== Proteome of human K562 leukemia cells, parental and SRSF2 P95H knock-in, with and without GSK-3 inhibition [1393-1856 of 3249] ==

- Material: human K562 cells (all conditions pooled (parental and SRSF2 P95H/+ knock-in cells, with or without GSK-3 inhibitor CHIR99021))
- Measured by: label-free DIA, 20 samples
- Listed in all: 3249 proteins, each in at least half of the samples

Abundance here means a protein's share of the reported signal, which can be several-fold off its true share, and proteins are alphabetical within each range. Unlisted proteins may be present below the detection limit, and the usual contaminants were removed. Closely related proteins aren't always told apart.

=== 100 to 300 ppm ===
- Fatty acid CoA ligase Acsl3 (ACSL3)
- Alpha-centractin (ACTR1A)
- Aminoacylase-1 (ACY1)
- Double-stranded RNA-specific adenosine deaminase (ADAR)
- Adenylate kinase isoenzyme 1 (AK1)
- Methylthioribulose-1-phosphate dehydratase (APIP)
- V-type proton ATPase subunit d 1 (ATP6V0D1)
- Integrator complex assembly factor BRAT1 (BRAT1)
- Caveolae-associated protein 1 (CAVIN1)
- Chromobox protein homolog 3 (CBX3)
- Cyclin-dependent kinase 2 (CDK2)
- Chromodomain-helicase-DNA-binding protein 4 (CHD4)
- Charged multivesicular body protein 1b (CHMP1B)
- CDGSH iron-sulfur domain-containing protein 2 (CISD2)
- Chloride intracellular channel protein 2 (CLIC2)
- Coilin (COIL)
- Coatomer subunit gamma-1 (COPG1)
- COP9 signalosome complex subunit 6 (COPS6)
- Cytochrome c oxidase subunit 7C, mitochondrial (COX7C)
- Carnitine O-palmitoyltransferase 1, liver isoform (CPT1A)
- Aspartate--tRNA ligase, mitochondrial (DARS2)
- DDB1- and CUL4-associated factor 13 (DCAF13)
- D-dopachrome decarboxylase (DDT)
- Dimethyladenosine transferase (DIMT1)
- Mitochondrial import inner membrane translocase subunit TIM14 (DNAJC19)
- Cytoplasmic dynein 1 light intermediate chain 1 (DYNC1LI1)
- Enoyl-CoA delta isomerase 2 (ECI2)
- Gamma-enolase (ENO2)
- Low affinity immunoglobulin gamma Fc region receptor II-a (FCGR2A/FCGR2C)
- Far upstream element-binding protein 3 (FUBP3)
- Glutamine--fructose-6-phosphate aminotransferase [isomerizing] 1 (GFPT1)
- G-patch domain and KOW motifs-containing protein (GPKOW)
- Non-histone chromosomal protein HMG-14 (HMGN1)
- Heterogeneous nuclear ribonucleoprotein U-like protein 1 (HNRNPUL1)
- E3 ubiquitin-protein ligase HUWE1 (HUWE1)
- Isocitrate dehydrogenase [NAD] subunit alpha, mitochondrial (IDH3A)
- Kinesin-like protein KIF2A (KIF2A)
- La-related protein 7 (LARP7)
- Putative RNA-binding protein Luc7-like 1 (LUC7L/LUC7L2)
- Microtubule-associated protein RP/EB family member 3 (MAPRE3)
- LRP chaperone MESD (MESD)
- Microsomal glutathione S-transferase 1 (MGST1)
- Mannosyl-oligosaccharide glucosidase (MOGS)
- Large ribosomal subunit protein mL62 (MRPL58)
- Protein LYRIC (MTDH)
- NADH dehydrogenase [ubiquinone] 1 alpha subcomplex subunit 5 (NDUFA5)
- NADH dehydrogenase [ubiquinone] flavoprotein 2, mitochondrial (NDUFV2)
- 60S ribosomal export protein NMD3 (NMD3)
- Nucleolar protein 11 (NOL11)
- Nuclear pore complex protein Nup133 (NUP133)
- Nuclear pore complex protein Nup85 (NUP85)
- Oxysterol-binding protein 1 (OSBP)
- DNA-directed RNA polymerase II subunit RPB3 (POLR2C)
- RING-type E3 ubiquitin-protein ligase PPIL2 (PPIL2)
- Protein arginine N-methyltransferase 3 (PRMT3)
- U4/U6 small nuclear ribonucleoprotein Prp4 (PRPF4)
- Ras-related protein Rab-21 (RAB21)
- Rab3 GTPase-activating protein non-catalytic subunit (RAB3GAP2)
- RNA-binding protein 12 (RBM12)
- Radixin (RDX)
- Ribosome production factor 2 homolog (RPF2)
- Sorting and assembly machinery component 50 homolog (SAMM50)
- Protein SEC13 homolog (SEC13)
- Splicing factor 3B subunit 6 (SF3B6)
- Ribosome biogenesis protein SLX9 homolog (SLX9)
- U2 small nuclear ribonucleoprotein B'' (SNRPB2)
- U1 small nuclear ribonucleoprotein C (SNRPC)
- Sorting nexin-9 (SNX9)
- Double-stranded RNA-binding protein Staufen homolog 1 (STAU1)
- Serine/threonine-protein kinase 26 (STK26)
- SURP and G-patch domain-containing protein 2 (SUGP2)
- ATP-dependent RNA helicase SUPV3L1, mitochondrial (SUPV3L1)
- Tubulin-folding cofactor B (TBCB)
- Mitochondrial import receptor subunit TOM70 (TOMM70)
- Trafficking protein particle complex subunit 4 (TRAPPC4)
- Multifunctional methyltransferase subunit TRM112-like protein (TRMT112)
- UTP--glucose-1-phosphate uridylyltransferase (UGP2)
- Vacuolar protein sorting-associated protein 18 homolog (VPS18)
- Zinc finger protein 512 (ZNF512)

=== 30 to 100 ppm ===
- Angio-associated migratory cell protein (AAMP)
- L-aminoadipate-semialdehyde dehydrogenase-phosphopantetheinyl transferase (AASDHPPT)
- ATP-binding cassette sub-family B member 10, mitochondrial (ABCB10)
- Activator of basal transcription 1 (ABT1)
- 3-ketoacyl-CoA thiolase, peroxisomal (ACAA1)
- Long-chain-fatty-acid--CoA ligase 4 (ACSL4)
- Alpha-adducin (ADD1)
- Acireductone dioxygenase (ADI1)
- Acylglycerol kinase, mitochondrial (AGK)
- Glycogen debranching enzyme (AGL)
- Alkyldihydroxyacetonephosphate synthase, peroxisomal (AGPS)
- Aldehyde dehydrogenase 1A1 (ALDH1A1)
- AMP deaminase 2 (AMPD2)
- Ankyrin-1 (ANK1)
- Acidic leucine-rich nuclear phosphoprotein 32 family member E (ANP32E)
- AP-1 complex subunit beta-1 (AP1B1)
- AP-1 complex subunit mu-1 (AP1M1)
- AP-3 complex subunit mu-1 (AP3M1)
- DNA dC->dU-editing enzyme APOBEC-3B (APOBEC3B)
- DNA dC->dU-editing enzyme APOBEC-3C (APOBEC3C)
- MICOS complex subunit MIC26 (APOO)
- ADP-ribosylation factor 5 (ARF5)
- ADP-ribosylation factor GTPase-activating protein 1 (ARFGAP1)
- ADP-ribosylation factor-like protein 6-interacting protein 1 (ARL6IP1)
- Activating signal cointegrator 1 complex subunit 3 (ASCC3)
- Set1/Ash2 histone methyltransferase complex subunit ASH2 (ASH2L)
- Ubiquitin-like-conjugating enzyme ATG3 (ATG3)
- Atlastin-3 (ATL3)
- ATPase inhibitor, mitochondrial (ATP5IF1)
- ATP synthase peripheral stalk subunit F6, mitochondrial (ATP5PF)
- V-type proton ATPase subunit C 1 (ATP6V1C1)
- Ataxin-10 (ATXN10)
- Bcl-2-like protein 13 (BCL2L13)
- 3'(2'),5'-bisphosphate nucleotidase 1 (BPNT1)
- Bromodomain-containing protein 4 (BRD4)
- Tyrosine-protein kinase BTK (BTK)
- Mitotic checkpoint serine/threonine-protein kinase BUB1 beta (BUB1B)
- 18S rRNA (guanine-N(7))-methyltransferase (BUD23)
- Carbonic anhydrase-related protein (CA8)
- Macrophage-capping protein (CAPG)
- Histone-arginine methyltransferase CARM1 (CARM1)
- Caspase-3 (CASP3)
- Carbonyl reductase [NADPH] 1 (CBR1)
- Coiled-coil domain-containing protein 124 (CCDC124)
- PAT complex subunit CCDC47 (CCDC47)
- CD2 antigen cytoplasmic tail-binding protein 2 (CD2BP2)
- CD320 antigen (CD320)
- Leukocyte surface antigen CD47 (CD47)
- CD81 antigen (CD81)
- Cell division control protein 45 homolog (CDC45)
- Parafibromin (CDC73)
- Cyclin-dependent kinase 9 (CDK9)
- CCAAT/enhancer-binding protein zeta (CEBPZ)
- Ceramide synthase 2 (CERS2)
- Cilia- and flagella-associated protein 20 (CFAP20)
- Charged multivesicular body protein 4b (CHMP4B)
- H(+)/Cl(-) exchange transporter 7 (CLCN7)
- Mitochondrial disaggregase (CLPB)
- ATP-dependent clpX-like chaperone, mitochondrial (CLPX)
- C-Maf-inducing protein (CMIP)
- 2',3'-cyclic-nucleotide 3'-phosphodiesterase (CNP)
- Protein canopy homolog 2 (CNPY2)
- COP9 signalosome complex subunit 2 (COPS2)
- COP9 signalosome complex subunit 5 (COPS5)
- Cytochrome c oxidase subunit 5B, mitochondrial (COX5B)
- Oxygen-dependent coproporphyrinogen-III oxidase, mitochondrial (CPOX)
- Cleavage and polyadenylation specificity factor subunit 1 (CPSF1)
- Cleavage stimulation factor subunit 1 (CSTF1)
- Cleavage stimulation factor subunit 3 (CSTF3)
- Cystathionine gamma-lyase (CTH)
- Catenin delta-1 (CTNND1)
- Cathepsin D (CTSD)
- Cathepsin Z (CTSZ)
- Cullin-1 (CUL1)
- Cullin-4A (CUL4A/CUL4B)
- Pre-mRNA-splicing factor CWC22 homolog (CWC22)
- Cytochrome b5 type B (CYB5B)
- Lanosterol 14-alpha demethylase (CYP51A1)
- Small ribosomal subunit protein mS29 (DAP3)
- Drebrin (DBN1)
- DDB1- and CUL4-associated factor 7 (DCAF7)
- L-xylulose reductase (DCXR)
- Protein DDI1 homolog 2 (DDI2)
- Probable ATP-dependent RNA helicase DDX20 (DDX20)
- Probable ATP-dependent RNA helicase DDX49 (DDX49)
- Probable ATP-dependent RNA helicase DDX56 (DDX56)
- Dihydrofolate reductase (DHFR)
- DnaJ homolog subfamily A member 1 (DNAJA1)
- Aspartyl aminopeptidase (DNPEP)
- Deoxyhypusine hydroxylase (DOHH)
- Developmentally-regulated GTP-binding protein 2 (DRG2)
- Dystonin (DST)
- Dynein light chain roadblock-type 1 (DYNLRB1)
- Delta(3,5)-Delta(2,4)-dienoyl-CoA isomerase, mitochondrial (ECH1)
- Elongation factor-like GTPase 1 (EFL1)
- Eukaryotic translation initiation factor 1b (EIF1B/EIF1)
- Elongator complex protein 2 (ELP2)
- ER membrane protein complex subunit 1 (EMC1)
- Endonuclease G, mitochondrial (ENDOG)
- Enolase-phosphatase E1 (ENOPH1)
- Transcription and mRNA export factor ENY2 (ENY2)
- Epidermal growth factor receptor substrate 15 (EPS15)
- GTPase Era, mitochondrial (ERAL1)
- Endogenous retrovirus group K3 member 1 (ERVK3-1)
- Exocyst complex component 4 (EXOC4)
- Exosome complex component 10 (EXOSC10)
- Exosome complex component RRP43 (EXOSC8)
- Junctional adhesion molecule A (F11R)
- Acyl-CoA (8-3)-desaturase (FADS1)
- FAS-associated factor 2 (FAF2)
- Fatty acyl-CoA reductase 1 (FAR1)
- FAST kinase domain-containing protein 2, mitochondrial (FASTKD2)
- F-box only protein 7 (FBXO7)
- Peptidyl-prolyl cis-trans isomerase FKBP8 (FKBP8)
- FAD synthase (FLAD1)
- Protein flightless-1 homolog (FLII)
- Gamma-aminobutyric acid receptor-associated protein-like 2 (GABARAPL2)
- Galactose mutarotase (GALM)
- Polypeptide N-acetylgalactosaminyltransferase 2 (GALNT2)
- Transcriptional repressor p66-alpha (GATAD2A)
- Glutamate--cysteine ligase regulatory subunit (GCLM)
- Glycine cleavage system H protein, mitochondrial (GCSH)
- Beta-galactosidase (GLB1)
- Glutamate dehydrogenase 1, mitochondrial (GLUD1)
- Glutamine synthetase (GLUL)
- Guanine nucleotide-binding protein G(I)/G(S)/G(T) subunit beta-2 (GNB2)
- Guanine nucleotide-binding protein-like 1 (GNL1)
- Guanine nucleotide-binding protein-like 3-like protein (GNL3L)
- Eukaryotic peptide chain release factor GTP-binding subunit ERF3B (GSPT2)
- Glutathione S-transferase kappa 1 (GSTK1)
- General transcription factor IIH subunit 2 (GTF2H2/GTF2H2C)
- HCLS1-associated protein X-1 (HAX1)
- 5'-deoxynucleotidase HDDC2 (HDDC2)
- Vigilin (HDLBP)
- HEAT repeat-containing protein 3 (HEATR3)
- Beta-hexosaminidase subunit beta (HEXB)
- Hepatocyte growth factor-regulated tyrosine kinase substrate (HGS)
- Hypermethylated in cancer 2 protein (HIC2)
- High mobility group protein B1 (HMGB1)
- Hippocalcin-like protein 1 (HPCAL1)
- Heat shock-related 70 kDa protein 2 (HSPA2)
- 17S U2 SnRNP complex component HTATSF1 (HTATSF1)
- Isocitrate dehydrogenase [NADP] cytoplasmic (IDH1)
- Isocitrate dehydrogenase [NADP], mitochondrial (IDH2)
- Isocitrate dehydrogenase [NAD] subunit beta, mitochondrial (IDH3B)
- Isopentenyl-diphosphate Delta-isomerase 1 (IDI1)
- Insulin-like growth factor 2 mRNA-binding protein 2 (IGF2BP2)
- Protein Red (IK)
- Integrin-linked kinase-associated serine/threonine phosphatase 2C (ILKAP)
- U3 small nucleolar ribonucleoprotein protein IMP4 (IMP4)
- Ras GTPase-activating-like protein IQGAP2 (IQGAP2)
- Integrin beta-1 (ITGB1)
- Protein IWS1 homolog (IWS1)
- Bifunctional arginine demethylase and lysyl-hydroxylase JMJD6 (JMJD6)
- Jupiter microtubule associated homolog 1 (JPT1)
- Kelch-like ECH-associated protein 1 (KEAP1)
- Kinesin-like protein KIF14 (KIF14)
- Kinesin-like protein KIF15 (KIF15)
- KRR1 small subunit processome component homolog (KRR1)
- Protein KTI12 homolog (KTI12)
- Kinectin (KTN1)
- Kynurenine--oxoglutarate transaminase 3 (KYAT3)
- Lysosome-associated membrane glycoprotein 1 (LAMP1)
- La-related protein 1B (LARP1B/LARP1)
- La-related protein 4B (LARP4B)
- Lipopolysaccharide-responsive and beige-like anchor protein (LRBA)
- Leucine-rich repeat-containing protein 40 (LRRC40)
- Leucine-rich repeat and WD repeat-containing protein 1 (LRWD1)
- Large subunit GTPase 1 homolog (LSG1)
- Protein LSM12 (LSM12)
- U6 snRNA-associated Sm-like protein LSm4 (LSM4)
- Lanosterol synthase (LSS)
- Leukotriene A-4 hydrolase (LTA4H)
- Luc7-like protein 3 (LUC7L3)
- Tyrosine-protein kinase Lyn (LYN)
- Lysophospholipase-like protein 1 (LYPLAL1)
- Microtubule-actin cross-linking factor 1, isoforms 1/2/3/4/5 (MACF1)
- E3 ubiquitin-protein transferase MAEA (MAEA)
- Membrane-bound acylglycerophosphatidylinositol O-acyltransferase MBOAT7 (MBOAT7)
- Methylcrotonoyl-CoA carboxylase beta chain, mitochondrial (MCCC2)
- Mini-chromosome maintenance complex-binding protein (MCMBP)
- Midasin (MDN1)
- NAD-dependent malic enzyme, mitochondrial (ME2)
- Methionine aminopeptidase 2 (METAP2)
- eEF1A lysine and N-terminal methyltransferase (METTL13)
- Malectin (MLEC)
- DNA-3-methyladenine glycosylase (MPG)
- MRG/MORF4L-binding protein (MRGBP)
- Large ribosomal subunit protein uL1m (MRPL1)
- Large ribosomal subunit protein bL17m (MRPL17)
- Large ribosomal subunit protein uL22m (MRPL22)
- Large ribosomal subunit protein mL37 (MRPL37)
- Large ribosomal subunit protein mL38 (MRPL38)
- Large ribosomal subunit protein mL46 (MRPL46)
- Small ribosomal subunit protein mS40 (MRPS18B)
- Small ribosomal subunit protein mS22 (MRPS22)
- Small ribosomal subunit protein mS26 (MRPS26)
- Small ribosomal subunit protein mS27 (MRPS27)
- Small ribosomal subunit protein mS34 (MRPS34)
- Small ribosomal subunit protein uS7m (MRPS7)
- Small ribosomal subunit protein uS9m (MRPS9)
- Myotrophin (MTPN)
- Metaxin-1 (MTX1)
- N-alpha-acetyltransferase 10 (NAA10)
- N-alpha-acetyltransferase 25, NatB auxiliary subunit (NAA25)
- N-alpha-acetyltransferase 50 (NAA50)
- Condensin complex subunit 3 (NCAPG)
- Neurochondrin (NCDN)
- NADH dehydrogenase [ubiquinone] 1 alpha subcomplex subunit 13 (NDUFA13)
- NADH dehydrogenase [ubiquinone] 1 alpha subcomplex subunit 9, mitochondrial (NDUFA9)
- NADH dehydrogenase [ubiquinone] 1 alpha subcomplex assembly factor 2 (NDUFAF2)
- NADH dehydrogenase [ubiquinone] iron-sulfur protein 2, mitochondrial (NDUFS2)
- Adaptin ear-binding coat-associated protein 2 (NECAP2)
- Ribosome quality control complex subunit NEMF (NEMF)
- Neudesin (NENF)
- Na(+)/H(+) exchange regulatory cofactor NHE-RF1 (NHERF1)
- 60S ribosome subunit biogenesis protein NIP7 homolog (NIP7)
- Nipped-B-like protein (NIPBL)
- NF-kappa-B-repressing factor (NKRF)
- Notchless protein homolog 1 (NLE1)
- Neurolysin, mitochondrial (NLN)
- Nucleoside diphosphate kinase homolog 7 (NME7)
- Nucleolar complex protein 3 homolog (NOC3L)
- Nucleolar protein 10 (NOL10)
- Nucleolar protein 6 (NOL6)
- Polynucleotide 5'-hydroxyl-kinase NOL9 (NOL9)
- Nitric oxide synthase-interacting protein (NOSIP)
- COUP transcription factor 2 (NR2F2)
- Cytosolic Fe-S cluster assembly factor NUBP1 (NUBP1)
- Tudor-interacting repair regulator protein (NUDT16L1)
- Nucleoporin Nup37 (NUP37)
- Nucleoporin p54 (NUP54)
- Nuclear RNA export factor 1 (NXF1)
- 2-oxoglutarate dehydrogenase complex component E1 (OGDH)
- Oxysterol-binding protein-related protein 8 (OSBPL8)
- Oxysterol-binding protein-related protein 9 (OSBPL9)
- Deubiquitinase OTUD6B (OTUD6B)
- Mitochondrial inner membrane protein OXA1L (OXA1L)
- Proteasomal ATPase-associated factor 1 (PAAF1)
- Platelet-activating factor acetylhydrolase IB subunit beta (PAFAH1B1)
- Mitochondrial import inner membrane translocase subunit TIM16 (PAM16)
- Lymphokine-activated killer T-cell-originated protein kinase (PBK)
- Pericentriolar material 1 protein (PCM1)
- Choline-phosphate cytidylyltransferase A (PCYT1A)
- Ethanolamine-phosphate cytidylyltransferase (PCYT2)
- Phosducin-like protein 3 (PDCL3)
- Proline-, glutamic acid- and leucine-rich protein 1 (PELP1)
- Peroxisome biogenesis factor 10 (PEX10)
- ATP-dependent 6-phosphofructokinase, platelet type (PFKP)
- Phosphoacetylglucosamine mutase (PGM3)
- Phosphatidylinositol 5-phosphate 4-kinase type-2 gamma (PIP4K2C)
- Serine/threonine-protein kinase N1 (PKN1)
- Plakophilin-3 (PKP3)
- Pyridoxal phosphate homeostasis protein (PLPBP)
- Pleiotropic regulator 1 (PLRG1)
- Polymerase delta-interacting protein 2 (POLDIP2)
- Polymerase delta-interacting protein 3 (POLDIP3)
- DNA-directed RNA polymerases I and III subunit RPAC2 (POLR1D)
- Peptidyl-prolyl cis-trans isomerase F, mitochondrial (PPIF)
- Peptidyl-prolyl cis-trans isomerase G (PPIG)
- Protein phosphatase 1 regulatory subunit 12A (PPP1R12A)
- Serine/threonine-protein phosphatase 2A 55 kDa regulatory subunit B alpha isoform (PPP2R2A)
- Serine/threonine-protein phosphatase 6 catalytic subunit (PPP6C)
- Serine/threonine-protein phosphatase 6 regulatory subunit 1 (PPP6R1)
- Polyglutamine-binding protein 1 (PQBP1)
- Guanine nucleotide-exchange factor SEC12 (PREB)
- 5'-AMP-activated protein kinase catalytic subunit alpha-1 (PRKAA1)
- cAMP-dependent protein kinase type II-beta regulatory subunit (PRKAR2B)
- Protein kinase C beta type (PRKCB)
- Proteasome activator complex subunit 2 (PSME2)
- Proteasome activator complex subunit 4 (PSME4)
- Polypyrimidine tract-binding protein 3 (PTBP3)
- Small ribosomal subunit protein mS39 (PTCD3)
- Phosphatidylserine synthase 2 (PTDSS2)
- Pituitary tumor-transforming gene 1 protein-interacting protein (PTTG1IP)
- Pumilio homolog 3 (PUM3)
- Pseudouridylate synthase 1 homolog (PUS1)
- Pseudouridylate synthase 7 homolog (PUS7)
- Queuosine 5'-phosphate N-glycosylase/hydrolase (QNG1)
- Nicotinate-nucleotide pyrophosphorylase [carboxylating] (QPRT)
- Ras-related protein Rab-14 (RAB14)
- Ras-related protein Rab-5C (RAB5C)
- DNA repair protein RAD50 (RAD50)
- RNA-binding protein 10 (RBM10)
- RNA-binding protein 12B (RBM12B)
- RNA-binding protein 15 (RBM15)
- Splicing factor 45 (RBM17)
- Telomere-associated protein RIF1 (RIF1)
- Ribonuclease H2 subunit A (RNASEH2A)
- Ribonuclease H2 subunit C (RNASEH2C)
- Ribosome production factor 1 (RPF1)
- Ribonuclease P protein subunit p30 (RPP30)
- Ribosomal RNA-processing protein 8 (RRP8)
- Ras suppressor protein 1 (RSU1)
- RNA-splicing ligase RtcB homolog (RTCB)
- RNA polymerase-associated protein RTF1 homolog (RTF1)
- SAM domain-containing protein SAMSN-1 (SAMSN1)
- Protein strawberry notch homolog 1 (SBNO1)
- SR-related and CTD-associated factor 4 (SCAF4/SCAF8)
- N-terminal kinase-like protein (SCYL1)
- Syntenin-1 (SDCBP)
- Methanethiol oxidase (SELENBP1)
- Selenoprotein H (SELENOH)
- Septin-7 (SEPTIN7)
- Small EDRK-rich factor 2 (SERF2)
- Serpin B9 (SERPINB9)
- Superkiller complex protein 8 (SKIC8)
- Sodium-dependent phosphate transporter 1 (SLC20A1)
- Electrogenic aspartate/glutamate antiporter SLC25A12, mitochondrial (SLC25A12)
- Mothers against decapentaplegic homolog 1 (SMAD1/SMAD5)
- SWI/SNF-related matrix-associated actin-dependent regulator of chromatin subfamily A member 2 (SMARCA2/SMARCA4)
- SWI/SNF-related matrix-associated actin-dependent regulator of chromatin subfamily B member 1 (SMARCB1)
- SWI/SNF complex subunit SMARCC1 (SMARCC1)
- SWI/SNF complex subunit SMARCC2 (SMARCC2/SMARCC1)
- WD40 repeat-containing protein SMU1 (SMU1)
- Synaptosomal-associated protein 23 (SNAP23)
- Gamma-synuclein (SNCG)
- U5 small nuclear ribonucleoprotein 40 kDa protein (SNRNP40)
- Small nuclear ribonucleoprotein E (SNRPE)
- Sorting nexin-12 (SNX12)
- Sorting nexin-2 (SNX2)
- C-Jun-amino-terminal kinase-interacting protein 4 (SPAG9)
- Signal peptidase complex subunit 2 (SPCS2)
- Spectrin beta chain, non-erythrocytic 1 (SPTBN1)
- Serine palmitoyltransferase 2 (SPTLC2)
- Signal recognition particle subunit SRP54 (SRP54)
- Signal recognition particle subunit SRP72 (SRP72)
- SRSF protein kinase 1 (SRPK1)
- Serine/arginine repetitive matrix protein 1 (SRRM1)
- Serine/arginine-rich splicing factor 11 (SRSF11)
- Signal transducer and activator of transcription 1-alpha/beta (STAT1)
- Serine/threonine-protein kinase 25 (STK25/STK26)
- Spermatid perinuclear RNA-binding protein (STRBP)
- Syntaxin-binding protein 5 (STXBP5)
- Transcription elongation factor SPT5 (SUPT5H)
- Transforming acidic coiled-coil-containing protein 3 (TACC3)
- Tubulin-specific chaperone C (TBCC)
- THO complex subunit 1 (THOC1)
- Thimet oligopeptidase (THOP1)
- THUMP domain-containing protein 1 (THUMPD1)
- Mitochondrial import inner membrane translocase subunit Tim17-B (TIMM17B)
- Mitochondrial import inner membrane translocase subunit Tim8 A (TIMM8A)
- Tight junction protein 1 (TJP1)
- Transmembrane 9 superfamily member 3 (TM9SF3)
- Transmembrane emp24 domain-containing protein 9 (TMED9)
- Transmembrane protein 43 (TMEM43)
- Tropomodulin-3 (TMOD3)
- Thioredoxin-related transmembrane protein 2 (TMX2)
- 182 kDa tankyrase-1-binding protein (TNKS1BP1)
- Torsin-1A-interacting protein 1 (TOR1AIP1)
- Thiopurine S-methyltransferase (TPMT)
- Targeting protein for Xklp2 (TPX2)
- Transformer-2 protein homolog alpha (TRA2A)
- E3 ubiquitin-protein ligase TRIM33 (TRIM33)
- E3 ubiquitin-protein ligase TRIM56 (TRIM56)
- Ubiquitin-conjugating enzyme E2 A (UBE2A)
- E3 ubiquitin-protein ligase UBR5 (UBR5)
- Nucleolar transcription factor 1 (UBTF)
- UBX domain-containing protein 7 (UBXN7)
- Ubiquitin recognition factor in ER-associated degradation protein 1 (UFD1)
- Ubiquitin-fold modifier 1 (UFM1)
- Protein unc-13 homolog D (UNC13D)
- Protein unc-45 homolog A (UNC45A)
- Regulator of nonsense transcripts 3B (UPF3B)
- Cytochrome b-c1 complex subunit 2, mitochondrial (UQCRC2)
- Cytochrome b-c1 complex subunit 6, mitochondrial (UQCRH)
- Unhealthy ribosome biogenesis protein 2 homolog (URB2)
- Ubiquitin-related modifier 1 (URM1)
- Vesicle transport protein USE1 (USE1)
- Ubiquitin carboxyl-terminal hydrolase 15 (USP15)
- Ubiquitin carboxyl-terminal hydrolase 8 (USP8)
- Ubiquitin carboxyl-terminal hydrolase 9X (USP9X)
- U3 small nucleolar RNA-associated protein 14 homolog A (UTP14A)
- Vacuolar protein sorting-associated protein 4A (VPS4A)
- Vacuolar protein sorting-associated protein 4B (VPS4B/VPS4A)
- WD repeat-containing protein 18 (WDR18)
- WD repeat-containing protein 70 (WDR70)
- WD repeat-containing protein 74 (WDR74)
- WD repeat-containing protein 75 (WDR75)
- YTH domain-containing family protein 3 (YTHDF3/YTHDF2)
- Zinc finger CCCH domain-containing protein 11A (ZC3H11A)
- Zinc finger CCCH domain-containing protein 15 (ZC3H15)
- Zinc finger CCCH-type antiviral protein 1 (ZC3HAV1)
- Zinc finger protein-like 1 (ZFPL1)
- E3 ubiquitin-protein ligase ZNF598 (ZNF598)